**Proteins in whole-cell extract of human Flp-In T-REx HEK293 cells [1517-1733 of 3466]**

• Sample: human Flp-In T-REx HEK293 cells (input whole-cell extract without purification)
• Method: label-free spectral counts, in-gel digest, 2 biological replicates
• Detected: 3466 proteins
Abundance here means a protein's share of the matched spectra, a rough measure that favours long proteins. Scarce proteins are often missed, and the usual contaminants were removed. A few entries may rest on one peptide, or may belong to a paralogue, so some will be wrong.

1517. PLCB3 1-phosphatidylinositol 4,5-bisphosphate phosphodiesterase beta-3 [Q01970]  100 ppm
1518. STXBP3 Syntaxin-binding protein 3 [O00186]  100 ppm
1519. DES Desmin [P17661]  100 ppm
1520. EEF1B2 Elongation factor 1-beta [P24534]  100 ppm
1521. HLA-C HLA class I histocompatibility antigen, C alpha chain [P10321]  100 ppm
1522. ORC3 Origin recognition complex subunit 3 [Q9UBD5]  100 ppm
1523. ATP6V1H V-type proton ATPase subunit H [Q9UI12]  100 ppm
1524. PIK3R4 Phosphoinositide 3-kinase regulatory subunit 4 [Q99570]  100 ppm
1525. DCPS m7GpppX diphosphatase [Q96C86]  100 ppm
1526. SEC24A Protein transport protein Sec24A [O95486]  100 ppm
1527. TMED9 Transmembrane emp24 domain-containing protein 9 [Q9BVK6]  100 ppm
1528. PPP2R2D Serine/threonine-protein phosphatase 2A 55 kDa regulatory subunit B delta isoform [Q66LE6]  100 ppm
1529. THOC5 THO complex subunit 5 [Q13769]  100 ppm
1530. GSTM2 Glutathione S-transferase Mu 2 [P28161]  100 ppm
1531. ABI1 Abl interactor 1 [Q8IZP0]  100 ppm
1532. USP10 Ubiquitin carboxyl-terminal hydrolase 10 [Q14694]  100 ppm
1533. EIF4B Eukaryotic translation initiation factor 4B [P23588]  100 ppm
1534. RBM17 Splicing factor 45 [Q96I25]  100 ppm
1535. TLE3 Transducin-like enhancer protein 3 [Q04726]  100 ppm
1536. ZNF207 BUB3-interacting and GLEBS motif-containing protein ZNF207 [O43670]  100 ppm
1537. SFXN4 Sideroflexin-4 [Q6P4A7]  100 ppm
1538. IK Protein Red [Q13123]  100 ppm
1539. NCSTN Nicastrin [Q92542]  100 ppm
1540. ANKFY1 Rabankyrin-5 [Q9P2R3]  100 ppm
1541. SCYL1 N-terminal kinase-like protein [Q96KG9]  100 ppm
1542. KRT7 Keratin, type II cytoskeletal 7 [P08729]  100 ppm
1543. DUT Deoxyuridine 5'-triphosphate nucleotidohydrolase, mitochondrial [P33316]  100 ppm
1544. ZNF598 E3 ubiquitin-protein ligase ZNF598 [Q86UK7]  100 ppm
1545. THOC3 THO complex subunit 3 [Q96J01]  100 ppm
1546. ALDH5A1 Succinate-semialdehyde dehydrogenase, mitochondrial [P51649]  100 ppm
1547. FKBP5 Peptidyl-prolyl cis-trans isomerase FKBP5 [Q13451]  100 ppm
1548. RAP1GDS1 Rap1 GTPase-GDP dissociation stimulator 1 [P52306]  100 ppm
1549. MMUT Methylmalonyl-CoA mutase, mitochondrial [P22033]  100 ppm
1550. NELFB Negative elongation factor B [Q8WX92]  100 ppm
1551. ELOB Elongin-B [Q15370]  100 ppm
1552. UPF3B Regulator of nonsense transcripts 3B [Q9BZI7]  100 ppm
1553. SON Protein SON [P18583]  100 ppm
1554. PPP4R3A Serine/threonine-protein phosphatase 4 regulatory subunit 3A [Q6IN85]  100 ppm
1555. CHCHD3 MICOS complex subunit MIC19 [Q9NX63]  97 ppm
1556. SNRPA U1 small nuclear ribonucleoprotein A [P09012]  97 ppm
1557. UBE3C Ubiquitin-protein ligase E3C [Q15386]  97 ppm
1558. HADH Hydroxyacyl-coenzyme A dehydrogenase, mitochondrial [Q16836]  97 ppm
1559. HLA-B HLA class I histocompatibility antigen, B alpha chain [P01889]  97 ppm
1560. SUCLG1 Succinate--CoA ligase [ADP/GDP-forming] subunit alpha, mitochondrial [P53597]  97 ppm
1561. WAPL Wings apart-like protein homolog [Q7Z5K2]  97 ppm
1562. LANCL1 Glutathione S-transferase LANCL1 [O43813]  97 ppm
1563. DTYMK Thymidylate kinase [P23919]  97 ppm
1564. SRSF7 Serine/arginine-rich splicing factor 7 [Q16629]  97 ppm
1565. HSPBP1 Hsp70-binding protein 1 [Q9NZL4]  97 ppm
1566. GLA Alpha-galactosidase A [P06280]  97 ppm
1567. GNB1 Guanine nucleotide-binding protein G(I)/G(S)/G(T) subunit beta-1 [P62873]  97 ppm
1568. GATD3 Glutamine amidotransferase-like class 1 domain-containing protein 3, mitochondrial [P0DPI2]  97 ppm
1569. STK25 Serine/threonine-protein kinase 25 [O00506]  97 ppm
1570. CHAF1B Chromatin assembly factor 1 subunit B [Q13112]  97 ppm
1571. PSMD14 26S proteasome non-ATPase regulatory subunit 14 [O00487]  97 ppm
1572. HELLS Lymphoid-specific helicase [Q9NRZ9]  97 ppm
1573. ARID1A AT-rich interactive domain-containing protein 1A [O14497]  97 ppm
1574. PSME4 Proteasome activator complex subunit 4 [Q14997]  97 ppm
1575. CAMK2D Calcium/calmodulin-dependent protein kinase type II subunit delta [Q13557]  97 ppm
1576. TIMM50 Mitochondrial import inner membrane translocase subunit TIM50 [Q3ZCQ8]  97 ppm
1577. SOD2 Superoxide dismutase [Mn], mitochondrial [P04179]  97 ppm
1578. TPP1 Tripeptidyl-peptidase 1 [O14773]  97 ppm
1579. POLR1C DNA-directed RNA polymerases I and III subunit RPAC1 [O15160]  97 ppm
1580. CNP 2',3'-cyclic-nucleotide 3'-phosphodiesterase [P09543]  97 ppm
1581. CSK Tyrosine-protein kinase CSK [P41240]  97 ppm
1582. SNX27 Sorting nexin-27 [Q96L92]  97 ppm
1583. WDR70 WD repeat-containing protein 70 [Q9NW82]  97 ppm
1584. RBMXL2 RNA-binding motif protein, X-linked-like-2 [O75526]  97 ppm
1585. SDHB Succinate dehydrogenase [ubiquinone] iron-sulfur subunit, mitochondrial [P21912]  97 ppm
1586. CALD1 Caldesmon [Q05682]  97 ppm
1587. GOLGA2 Golgin subfamily A member 2 [Q08379]  94 ppm
1588. UBE2N Ubiquitin-conjugating enzyme E2 N [P61088]  94 ppm
1589. PRP4K Serine/threonine-protein kinase PRP4 homolog [Q13523]  94 ppm
1590. SRSF2 Serine/arginine-rich splicing factor 2 [Q01130]  94 ppm
1591. ACOT1 Acyl-coenzyme A thioesterase 1 [Q86TX2]  94 ppm
1592. CIAPIN1 Anamorsin [Q6FI81]  94 ppm
1593. ATP2B3 Plasma membrane calcium-transporting ATPase 3 [Q16720]  94 ppm
1594. SLC4A7 Sodium bicarbonate cotransporter 3 [Q9Y6M7]  93 ppm
1595. KPNA3 Importin subunit alpha-4 [O00505]  93 ppm
1596. CC2D1A Coiled-coil and C2 domain-containing protein 1A [Q6P1N0]  93 ppm
1597. POLDIP2 Polymerase delta-interacting protein 2 [Q9Y2S7]  93 ppm
1598. RAB3D Ras-related protein Rab-3D [O95716]  93 ppm
1599. PRMT8 Protein arginine N-methyltransferase 8 [Q9NR22]  93 ppm
1600. LAMP2 Lysosome-associated membrane glycoprotein 2 [P13473]  93 ppm
1601. CAMK2A Calcium/calmodulin-dependent protein kinase type II subunit alpha [Q9UQM7]  93 ppm
1602. RAB3A Ras-related protein Rab-3A [P20336]  93 ppm
1603. AP1M2 AP-1 complex subunit mu-2 [Q9Y6Q5]  93 ppm
1604. CD47 Leukocyte surface antigen CD47 [Q08722]  93 ppm
1605. SOD1 Superoxide dismutase [Cu-Zn] [P00441]  93 ppm
1606. COPS3 COP9 signalosome complex subunit 3 [Q9UNS2]  93 ppm
1607. PRPSAP1 Phosphoribosyl pyrophosphate synthase-associated protein 1 [Q14558]  93 ppm
1608. DDTL D-dopachrome decarboxylase-like protein [A6NHG4]  93 ppm
1609. ZC3H18 Zinc finger CCCH domain-containing protein 18 [Q86VM9]  93 ppm
1610. CDC73 Parafibromin [Q6P1J9]  93 ppm
1611. PRPH Peripherin [P41219]  93 ppm
1612. CKAP2 Cytoskeleton-associated protein 2 [Q8WWK9]  93 ppm
1613. EPS15 Epidermal growth factor receptor substrate 15 [P42566]  93 ppm
1614. EPS15L1 Epidermal growth factor receptor substrate 15-like 1 [Q9UBC2]  93 ppm
1615. HIP1R Huntingtin-interacting protein 1-related protein [O75146]  93 ppm
1616. WASHC2A WASH complex subunit 2A [Q641Q2]  93 ppm
1617. WASHC2C WASH complex subunit 2C [Q9Y4E1]  93 ppm
1618. UCHL5 Ubiquitin carboxyl-terminal hydrolase isozyme L5 [Q9Y5K5]  93 ppm
1619. SPART Spartin [Q8N0X7]  93 ppm
1620. CCDC47 PAT complex subunit CCDC47 [Q96A33]  93 ppm
1621. SNRPA1 U2 small nuclear ribonucleoprotein A' [P09661]  90 ppm
1622. CKMT2 Creatine kinase S-type, mitochondrial [P17540]  90 ppm
1623. ACOT2 Acyl-coenzyme A thioesterase 2, mitochondrial [P49753]  90 ppm
1624. RFC5 Replication factor C subunit 5 [P40937]  90 ppm
1625. NOL9 Polynucleotide 5'-hydroxyl-kinase NOL9 [Q5SY16]  90 ppm
1626. ZMYM4 Zinc finger MYM-type protein 4 [Q5VZL5]  90 ppm
1627. NACA4P Putative nascent polypeptide-associated complex subunit alpha-like protein [Q9BZK3]  90 ppm
1628. DCXR L-xylulose reductase [Q7Z4W1]  90 ppm
1629. ZC3H4 Zinc finger CCCH domain-containing protein 4 [Q9UPT8]  90 ppm
1630. TBCE Tubulin-specific chaperone E [Q15813]  90 ppm
1631. PPIAL4E Peptidyl-prolyl cis-trans isomerase A-like 4E [A0A075B759]  90 ppm
1632. PPIAL4C Peptidyl-prolyl cis-trans isomerase A-like 4C [A0A0B4J2A2]  90 ppm
1633. PPIAL4D Peptidyl-prolyl cis-trans isomerase A-like 4D [F5H284]  90 ppm
1634. ALDH16A1 Aldehyde dehydrogenase family 16 member A1 [Q8IZ83]  90 ppm
1635. SETD1A Histone-lysine N-methyltransferase SETD1A [O15047]  90 ppm
1636. MAT2B Methionine adenosyltransferase 2 subunit beta [Q9NZL9]  90 ppm
1637. ATP5MF ATP synthase F(0) complex subunit f, mitochondrial [P56134]  90 ppm
1638. SLC29A1 Equilibrative nucleoside transporter 1 [Q99808]  90 ppm
1639. COASY Bifunctional coenzyme A synthase [Q13057]  90 ppm
1640. PPIAL4A Peptidyl-prolyl cis-trans isomerase A-like 4A [Q9Y536]  90 ppm
1641. PPIAL4F Peptidyl-prolyl cis-trans isomerase A-like 4F [P0DN26]  90 ppm
1642. MGST1 Microsomal glutathione S-transferase 1 [P10620]  90 ppm
1643. NCAPH Condensin complex subunit 2 [Q15003]  90 ppm
1644. CORO7 Coronin-7 [P57737]  90 ppm
1645. MRPL16 Large ribosomal subunit protein uL16m [Q9NX20]  90 ppm
1646. NEFM Neurofilament medium polypeptide [P07197]  90 ppm
1647. PAPOLB Poly(A) polymerase beta [Q9NRJ5]  90 ppm
1648. HSDL2 Hydroxysteroid dehydrogenase-like protein 2 [Q6YN16]  90 ppm
1649. RAD21L1 Double-strand-break repair protein rad21-like protein 1 [Q9H4I0]  90 ppm
1650. NDUFS3 NADH dehydrogenase [ubiquinone] iron-sulfur protein 3, mitochondrial [O75489]  90 ppm
1651. AAMP Angio-associated migratory cell protein [Q13685]  90 ppm
1652. ZW10 Centromere/kinetochore protein zw10 homolog [O43264]  90 ppm
1653. PGRMC2 Membrane-associated progesterone receptor component 2 [O15173]  90 ppm
1654. NUP54 Nucleoporin p54 [Q7Z3B4]  90 ppm
1655. HEXA Beta-hexosaminidase subunit alpha [P06865]  90 ppm
1656. PPP1R10 Serine/threonine-protein phosphatase 1 regulatory subunit 10 [Q96QC0]  90 ppm
1657. ERLIN1 Erlin-1 [O75477]  90 ppm
1658. CDK2 Cyclin-dependent kinase 2 [P24941]  90 ppm
1659. GTF2IRD2B General transcription factor II-I repeat domain-containing protein 2B [Q6EKJ0]  90 ppm
1660. IMPDH1 Inosine-5'-monophosphate dehydrogenase 1 [P20839]  90 ppm
1661. PUS1 Pseudouridylate synthase 1 homolog [Q9Y606]  90 ppm
1662. COPS6 COP9 signalosome complex subunit 6 [Q7L5N1]  90 ppm
1663. GTF2IRD2 General transcription factor II-I repeat domain-containing protein 2A [Q86UP8]  90 ppm
1664. PTK7 Inactive tyrosine-protein kinase 7 [Q13308]  90 ppm
1665. DAD1 Dolichyl-diphosphooligosaccharide--protein glycosyltransferase subunit DAD1 [P61803]  90 ppm
1666. COX5B Cytochrome c oxidase subunit 5B, mitochondrial [P10606]  90 ppm
1667. UQCRFS1 Cytochrome b-c1 complex subunit Rieske, mitochondrial [P47985]  90 ppm
1668. RTF1 RNA polymerase-associated protein RTF1 homolog [Q92541]  90 ppm
1669. GRWD1 Glutamate-rich WD repeat-containing protein 1 [Q9BQ67]  89 ppm
1670. TACO1 Translational activator of cytochrome c oxidase 1 [Q9BSH4]  89 ppm
1671. MRPS22 Small ribosomal subunit protein mS22 [P82650]  89 ppm
1672. KIF4B Chromosome-associated kinesin KIF4B [Q2VIQ3]  89 ppm
1673. MT-CO1 Cytochrome c oxidase subunit 1 [P00395]  89 ppm
1674. RBM42 RNA-binding protein 42 [Q9BTD8]  89 ppm
1675. PPP6C Serine/threonine-protein phosphatase 6 catalytic subunit [O00743]  86 ppm
1676. PTPRF Receptor-type tyrosine-protein phosphatase F [P10586]  86 ppm
1677. NUP188 Nucleoporin NUP188 [Q5SRE5]  86 ppm
1678. STUB1 E3 ubiquitin-protein ligase CHIP [Q9UNE7]  86 ppm
1679. LCLAT1 Lysocardiolipin acyltransferase 1 [Q6UWP7]  86 ppm
1680. BRCC3 Lys-63-specific deubiquitinase BRCC36 [P46736]  86 ppm
1681. FXR1 RNA-binding protein FXR1 [P51114]  86 ppm
1682. CDC45 Cell division control protein 45 homolog [O75419]  86 ppm
1683. TSR1 Pre-rRNA-processing protein TSR1 homolog [Q2NL82]  86 ppm
1684. LEO1 RNA polymerase-associated protein LEO1 [Q8WVC0]  86 ppm
1685. HLA-A HLA class I histocompatibility antigen, A alpha chain [P04439]  86 ppm
1686. GAPDHS Glyceraldehyde-3-phosphate dehydrogenase, testis-specific [O14556]  86 ppm
1687. SUCLG2 Succinate--CoA ligase [GDP-forming] subunit beta, mitochondrial [Q96I99]  86 ppm
1688. ERP29 Endoplasmic reticulum resident protein 29 [P30040]  86 ppm
1689. RAB3B Ras-related protein Rab-3B [P20337]  86 ppm
1690. BLVRB Flavin reductase (NADPH) [P30043]  86 ppm
1691. CNN3 Calponin-3 [Q15417]  86 ppm
1692. PAK1 Serine/threonine-protein kinase PAK 1 [Q13153]  86 ppm
1693. RBM33 RNA-binding protein 33 [Q96EV2]  86 ppm
1694. WASHC5 WASH complex subunit 5 [Q12768]  86 ppm
1695. DDI2 Protein DDI1 homolog 2 [Q5TDH0]  86 ppm
1696. GNPDA2 Glucosamine-6-phosphate deaminase 2 [Q8TDQ7]  86 ppm
1697. WDR82 WD repeat-containing protein 82 [Q6UXN9]  86 ppm
1698. PRDX5 Peroxiredoxin-5, mitochondrial [P30044]  86 ppm
1699. SEH1L Nucleoporin SEH1 [Q96EE3]  86 ppm
1700. AASS Alpha-aminoadipic semialdehyde synthase, mitochondrial [Q9UDR5]  86 ppm
1701. ANP32D Acidic leucine-rich nuclear phosphoprotein 32 family member D [O95626]  86 ppm
1702. LDHC L-lactate dehydrogenase C chain [P07864]  86 ppm
1703. SMPD4 Sphingomyelin phosphodiesterase 4 [Q9NXE4]  86 ppm
1704. TBCB Tubulin-folding cofactor B [Q99426]  86 ppm
1705. TFG Protein TFG [Q92734]  86 ppm
1706. MAPK14 Mitogen-activated protein kinase 14 [Q16539]  86 ppm
1707. LMAN1 Protein ERGIC-53 [P49257]  86 ppm
1708. TAF15 TATA-binding protein-associated factor 2N [Q92804]  86 ppm
1709. PSMB6 Proteasome subunit beta type-6 [P28072]  86 ppm
1710. ACOT9 Acyl-coenzyme A thioesterase 9, mitochondrial [Q9Y305]  82 ppm
1711. CDK12 Cyclin-dependent kinase 12 [Q9NYV4]  82 ppm
1712. ATP5MG ATP synthase F(0) complex subunit g, mitochondrial [O75964]  82 ppm
1713. INTS1 Integrator complex subunit 1 [Q8N201]  82 ppm
1714. POGZ Pogo transposable element with ZNF domain [Q7Z3K3]  82 ppm
1715. TBL1XR1 F-box-like/WD repeat-containing protein TBL1XR1 [Q9BZK7]  82 ppm
1716. ACSL1 Long-chain-fatty-acid--CoA ligase 1 [P33121]  82 ppm
1717. CSTB Cystatin-B [P04080]  82 ppm
1718. AP3B2 AP-3 complex subunit beta-2 [Q13367]  82 ppm
1719. VPS13C Intermembrane lipid transfer protein VPS13C [Q709C8]  82 ppm
1720. SRPK3 SRSF protein kinase 3 [Q9UPE1]  82 ppm
1721. COTL1 Coactosin-like protein [Q14019]  82 ppm
1722. LARP1B La-related protein 1B [Q659C4]  82 ppm
1723. TRMT6 tRNA (adenine(58)-N(1))-methyltransferase non-catalytic subunit TRM6 [Q9UJA5]  82 ppm
1724. GGCT Gamma-glutamylcyclotransferase [O75223]  82 ppm
1725. U2AF1 Splicing factor U2AF 35 kDa subunit [Q01081]  82 ppm
1726. UBE4A Ubiquitin conjugation factor E4 A [Q14139]  82 ppm
1727. ARPC4 Actin-related protein 2/3 complex subunit 4 [P59998]  82 ppm
1728. RAP1B Ras-related protein Rap-1b [P61224]  82 ppm
1729. P0DN76  82 ppm
1730. GFUS GDP-L-fucose synthase [Q13630]  82 ppm
1731. RAB5A Ras-related protein Rab-5A [P20339]  82 ppm
1732. SMARCAD1 SWI/SNF-related matrix-associated actin-dependent regulator of chromatin subfamily A containing DEAD/H box 1 [Q9H4L7]  82 ppm
1733. SDHC Succinate dehydrogenase cytochrome b560 subunit, mitochondrial [Q99643]  82 ppm